== SM 18:2;O2/16:0 ==

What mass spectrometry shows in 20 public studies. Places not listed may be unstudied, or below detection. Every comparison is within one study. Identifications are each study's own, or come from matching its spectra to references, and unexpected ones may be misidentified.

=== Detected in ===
blood plasma (Homo sapiens) — 3 studies
heart (Mus musculus) — 3 studies
blood plasma (Mus musculus) — 3 studies
basal ganglia (Mus musculus) — 2 studies
cerebellum (Mus musculus) — 2 studies
cerebral cortex (Mus musculus) — 2 studies
hippocampus (Mus musculus) — 2 studies
hypothalamus (Mus musculus) — 2 studies
medulla (Mus musculus) — 2 studies
midbrain (Mus musculus) — 2 studies
olfactory bulb (Mus musculus) — 2 studies
pons (Mus musculus) — 2 studies
thalamus (Mus musculus) — 2 studies
liver (Mus musculus) — 2 studies
HEK293 cells (Homo sapiens) — 1 study
dried blood spots (Homo sapiens) — 1 study
blood serum (Homo sapiens) — 1 study
dedifferentiated liposarcoma cells (Homo sapiens) — 1 study
Jurkat cells (Homo sapiens) — 1 study
activated T cell blasts (Homo sapiens) — 1 study
HT-1080 cells (Homo sapiens) — 1 study
C2C12 cells (Mus musculus) — 1 study
kidney (Mus musculus) — 1 study
small intestine (Mus musculus) — 1 study
white adipose tissue (Mus musculus) — 1 study
lung (Mus musculus) — 1 study
lung (Mus musculus with Mycobacterium tuberculosis) — 1 study
heart ventricle (Mus musculus) — 1 study
brain (Mus musculus) — 1 study

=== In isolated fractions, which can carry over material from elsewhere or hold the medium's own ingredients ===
skeletal muscle, mitochondria (Homo sapiens) — 1 study
kidney cortex, mitochondria (Rattus norvegicus) — 1 study

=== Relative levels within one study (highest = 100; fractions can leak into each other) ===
Mus musculus: thalamus 100, hypothalamus 99, medulla 98, cerebellum 90, down to midbrain 48

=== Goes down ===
alkylglycerol diet vs standard chow, in dilated cardiomyopathy, in blood plasma of 26-week-old female mice: 1.6x (n=7)
alkylglycerol diet vs standard chow, in non-transgenic mice, in blood plasma of 26-week-old female mice: 2.3x (n=11)

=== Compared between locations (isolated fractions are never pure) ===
olfactory bulb vs cerebral cortex, in brain regions of 92-week-old wild-type C57BL/6N mice: 1.6x higher (n=15)